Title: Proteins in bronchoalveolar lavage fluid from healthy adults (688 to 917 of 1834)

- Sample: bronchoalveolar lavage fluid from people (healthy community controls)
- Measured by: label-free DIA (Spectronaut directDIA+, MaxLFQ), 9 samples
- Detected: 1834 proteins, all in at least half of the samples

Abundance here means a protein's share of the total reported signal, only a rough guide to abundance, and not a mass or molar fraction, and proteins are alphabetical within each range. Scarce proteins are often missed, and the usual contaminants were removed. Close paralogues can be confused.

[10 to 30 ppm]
ACLY (ATP-citrate synthase); ACO1 (Cytoplasmic aconitate hydratase); ACYP2 (Acylphosphatase-2); ADGRF5 (Adhesion G protein-coupled receptor F5); ADISSP (Adipose-secreted signaling protein); AKAP9 (A-kinase anchor protein 9); APOL1 (Apolipoprotein L1); APOM (Apolipoprotein M); ARCN1 (Coatomer subunit delta); ARRB1 (Beta-arrestin-1); ATIC (Bifunctional purine biosynthesis protein ATIC); ATP1B1 (Sodium/potassium-transporting ATPase subunit beta-1).
ATP5F1A (ATP synthase F(1) complex subunit alpha, mitochondrial); ATP5F1B (ATP synthase F(1) complex subunit beta, mitochondrial); ATP6V1B2 (V-type proton ATPase subunit B, brain isoform); B3GNT2 (N-acetyllactosaminide beta-1,3-N-acetylglucosaminyltransferase 2); BCAM (Basal cell adhesion molecule); BPGM (Bisphosphoglycerate mutase); BPIFA1 (BPI fold-containing family A member 1); BPNT1 (3'(2'),5'-bisphosphate nucleotidase 1); BSG (Basigin); BST1 (ADP-ribosyl cyclase/cyclic ADP-ribose hydrolase 2); BZW2 (eIF5-mimic protein 1); C16orf89 (UPF0764 protein C16orf89).
C1RL (Complement C1r subcomponent-like protein); CACYBP (Calcyclin-binding protein); CDH1 (Cadherin-1); CEACAM5 (Cell adhesion molecule CEACAM5); CHMP2A (Charged multivesicular body protein 2a); CHMP3 (Charged multivesicular body protein 3); CLIC4 (Chloride intracellular channel protein 4); CMBL (Carboxymethylenebutenolidase homolog); CNP (2',3'-cyclic-nucleotide 3'-phosphodiesterase); CNTN1 (Contactin-1); COPA (Coatomer subunit alpha); COPS6 (COP9 signalosome complex subunit 6).
CPB2 (Carboxypeptidase B2); CPN1 (Carboxypeptidase N catalytic chain); CPN2 (Carboxypeptidase N subunit 2); CPNE1 (Copine-1); CPNE2 (Copine-2); CPNE3 (Copine-3); CREG1 (Protein CREG1); CRK (Adapter molecule crk); CRKL (Crk-like protein); CS (Citrate synthase, mitochondrial); CST4 (Cystatin-S); CST6 (Cystatin-M).
CUL5 (Cullin-5); CYB5R2 (NADH-cytochrome b5 reductase 2); CYB5R3 (NADH-cytochrome b5 reductase 3); DECR1 (2,4-dienoyl-CoA reductase [(3E)-enoyl-CoA-producing], mitochondrial); DNAJA4 (DnaJ homolog subfamily A member 4); DPP7 (Dipeptidyl peptidase 2); DSC2 (Desmocollin-2); EEF1B2 (Elongation factor 1-beta); EIF3B (Eukaryotic translation initiation factor 3 subunit B); EIF3H (Eukaryotic translation initiation factor 3 subunit H); EIF3M (Eukaryotic translation initiation factor 3 subunit M); EIF4A2 (Eukaryotic initiation factor 4A-II).
EML4 (Echinoderm microtubule-associated protein-like 4); ERP44 (Endoplasmic reticulum resident protein 44); EVL (Ena/VASP-like protein); EWSR1 (RNA-binding protein EWS); F13A1 (Coagulation factor XIII A chain); F13B (Coagulation factor XIII B chain); FAH (Fumarylacetoacetase); FCN3 (Ficolin-3); FKBP2 (Peptidyl-prolyl cis-trans isomerase FKBP2); FLII (Protein flightless-1 homolog); FUCA1 (Tissue alpha-L-fucosidase); GALNT6 (Polypeptide N-acetylgalactosaminyltransferase 6).
GANAB (Neutral alpha-glucosidase AB); GARS1 (Glycine--tRNA ligase); GBE1 (1,4-alpha-glucan-branching enzyme); GBP1 (Guanylate-binding protein 1); GLRX3 (Glutaredoxin-3); GLTP (Glycolipid transfer protein); GLUD1 (Glutamate dehydrogenase 1, mitochondrial); GNAS (Guanine nucleotide-binding protein G(s) subunit alpha isoforms XLas); GSDMA (Gasdermin-A); GSTM2 (Glutathione S-transferase Mu 2); GUSB (Beta-glucuronidase); GYG1 (Glycogenin-1).
HABP2 (Factor VII-activating protease); HDGF (Hepatoma-derived growth factor); HEBP1 (Heme-binding protein 1); HGD (Homogentisate 1,2-dioxygenase); HLA-DPB1 (HLA class II histocompatibility antigen, DP beta 1 chain); HNRNPF (Heterogeneous nuclear ribonucleoprotein F); HNRNPK (Heterogeneous nuclear ribonucleoprotein K); HNRNPU (Heterogeneous nuclear ribonucleoprotein U); HSPA9 (Stress-70 protein, mitochondrial); HSPH1 (Heat shock protein 105 kDa); IDE (Insulin-degrading enzyme); IDI1 (Isopentenyl-diphosphate Delta-isomerase 1).
IFT25 (Intraflagellar transport protein 25 homolog); IGHV1-24 (Immunoglobulin heavy variable 1-24); IGHV1-45 (Immunoglobulin heavy variable 1-45); IGHV1-69-2 (Immunoglobulin heavy variable 1-69-2); IGLV3-27 (Immunoglobulin lambda variable 3-27); IGLV6-57 (Immunoglobulin lambda variable 6-57); IL1RAP (Interleukin-1 receptor accessory protein); IL6ST (Interleukin-6 receptor subunit beta); ILF3 (Interleukin enhancer-binding factor 3); IST1 (IST1 homolog); ITGAX (Integrin alpha-X); ITGB1 (Integrin beta-1).
JAML (Junctional adhesion molecule-like); KRT8 (Keratin, type II cytoskeletal 8); LAP3 (Cytosol aminopeptidase); LBP (Lipopolysaccharide-binding protein); LIPA (Lysosomal acid lipase/cholesteryl ester hydrolase); LMAN2 (Vesicular integral-membrane protein VIP36); LYPLA1 (Acyl-protein thioesterase 1); MACROH2A1 (Core histone macro-H2A.1); MANBA (Beta-mannosidase); MAPRE3 (Microtubule-associated protein RP/EB family member 3); MB (Myoglobin); ME1 (NADP-dependent malic enzyme).
MGAT1 (Alpha-1,3-mannosyl-glycoprotein 2-beta-N-acetylglucosaminyltransferase); MPST (3-mercaptopyruvate sulfurtransferase); MUC16 (Mucin-16); MYDGF (Myeloid-derived growth factor); MYG1 (MYG1 exonuclease); MYO1B (Unconventional myosin-Ib); NAP1L1 (Nucleosome assembly protein 1-like 1); NARS1 (Asparagine--tRNA ligase, cytoplasmic); NCF4 (Neutrophil cytosol factor 4); NECAP2 (Adaptin ear-binding coat-associated protein 2); NIT2 (Omega-amidase NIT2); NRP1 (Neuropilin-1).
NRP2 (Neuropilin-2); NSF (Vesicle-fusing ATPase); NUDT3 (Diphosphoinositol polyphosphate phosphohydrolase 1); PACSIN2 (Protein kinase C and casein kinase substrate in neurons protein 2); PAFAH1B1 (Platelet-activating factor acetylhydrolase IB subunit beta); PAICS (Bifunctional phosphoribosylaminoimidazole carboxylase/phosphoribosylaminoimidazole succinocarboxamide synthetase); PAK2 (Serine/threonine-protein kinase PAK 2); PAM (Peptidyl-glycine alpha-amidating monooxygenase); PDIA6 (Protein disulfide-isomerase A6); PGM3 (Phosphoacetylglucosamine mutase); PITPNB (Phosphatidylinositol transfer protein beta isoform); PLIN3 (Perilipin-3).
PLS1 (Plastin-1); PLTP (Phospholipid transfer protein); PLXND1 (Plexin-D1); PON3 (Serum paraoxonase/lactonase 3); PPIL1 (Peptidyl-prolyl cis-trans isomerase-like 1); PPP1CB (Serine/threonine-protein phosphatase PP1-beta catalytic subunit); PPP1R7 (Protein phosphatase 1 regulatory subunit 7); PPP3CA (Protein phosphatase 3 catalytic subunit alpha); PPP5C (Serine/threonine-protein phosphatase 5); PRKAR1A (cAMP-dependent protein kinase type I-alpha regulatory subunit); PRSS8 (Prostasin); PSMB3 (Proteasome subunit beta type-3).
PSMB7 (Proteasome subunit beta type-7); PSMD11 (26S proteasome non-ATPase regulatory subunit 11); PSMD12 (26S proteasome non-ATPase regulatory subunit 12); PSMF1 (Proteasome inhibitor PI31 subunit); PVR (Poliovirus receptor); PYCARD (Apoptosis-associated speck-like protein containing a CARD); PYGB (Glycogen phosphorylase, brain form); QDPR (Dihydropteridine reductase); QNG1 (Queuosine 5'-phosphate N-glycosylase/hydrolase); RAB7A (Ras-related protein Rab-7a); RACK1 (Small ribosomal subunit protein RACK1); RPL12 (Large ribosomal subunit protein uL11).
RPS12 (Small ribosomal subunit protein eS12); RSPH9 (Radial spoke head protein 9 homolog); RUVBL2 (RuvB-like 2); SARS1 (Serine--tRNA ligase, cytoplasmic); SCARB2 (Lysosome membrane protein 2); SCRN2 (Secernin-2); SEC13 (Protein SEC13 homolog); SERPINB9 (Serpin B9); SFTPC (Surfactant protein C); SH3BGRL2 (SH3 domain-binding glutamic acid-rich-like protein 2); SLC44A2 (Choline transporter-like protein 2); SMIM22 (Small integral membrane protein 22).
SNX5 (Sorting nexin-5); SOD1 (Superoxide dismutase [Cu-Zn]); SOD2 (Superoxide dismutase [Mn], mitochondrial); SOD3 (Extracellular superoxide dismutase [Cu-Zn]); SRC (Proto-oncogene tyrosine-protein kinase Src); STAT1 (Signal transducer and activator of transcription 1-alpha/beta); SYPL1 (Synaptophysin-like protein 1); TATDN1 (Deoxyribonuclease TATDN1); TIGAR (Fructose-2,6-bisphosphatase TIGAR); TKFC (Triokinase/FMN cyclase); TMC5 (Transmembrane channel-like protein 5); TMOD3 (Tropomodulin-3).
TOM1 (Target of Myb1 membrane trafficking protein); TUBB (Tubulin beta chain); UBE2D3 (Ubiquitin-conjugating enzyme E2 D3); UBE2K (Ubiquitin-conjugating enzyme E2 K); UBE2V2 (Ubiquitin-conjugating enzyme E2 variant 2); UFM1 (Ubiquitin-fold modifier 1); USP14 (Ubiquitin carboxyl-terminal hydrolase 14); VAPA (Vesicle-associated membrane protein-associated protein A); VBP1 (Prefoldin subunit 3); VDAC1 (Non-selective voltage-gated ion channel VDAC1); VPS4B (Vacuolar protein sorting-associated protein 4B); XRCC5 (X-ray repair cross-complementing protein 5).
XRCC6 (X-ray repair cross-complementing protein 6); YWHAQ (14-3-3 protein theta).

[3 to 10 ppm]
AHCYL1 (S-adenosylhomocysteine hydrolase-like protein 1); APOA2 (Apolipoprotein A-II); ARL3 (ADP-ribosylation factor-like protein 3); ARRB2 (Beta-arrestin-2); CFAP298 (Cilia- and flagella-associated protein 298); DYNC1H1 (Cytoplasmic dynein 1 heavy chain 1); ECH1 (Delta(3,5)-Delta(2,4)-dienoyl-CoA isomerase, mitochondrial); EIF3D (Eukaryotic translation initiation factor 3 subunit D); F9 (Coagulation factor IX); FKBP4 (Peptidyl-prolyl cis-trans isomerase FKBP4); GLRX (Glutaredoxin-1); ITGAM (Integrin alpha-M); MAP4 (Microtubule-associated protein 4); NEO1 (Neogenin); PIN4 (Peptidyl-prolyl cis-trans isomerase NIMA-interacting 4); PSMB10 (Proteasome subunit beta type-10); RNASE4 (Ribonuclease 4); RPN1 (Dolichyl-diphosphooligosaccharide--protein glycosyltransferase subunit 1); RSPH1 (Radial spoke head 1 homolog); SEC23A (Protein transport protein Sec23A); SND1 (Staphylococcal nuclease domain-containing protein 1); TCP1 (T-complex protein 1 subunit alpha); UBE2I (SUMO-conjugating enzyme UBC9); WDR54 (WD repeat-containing protein 54).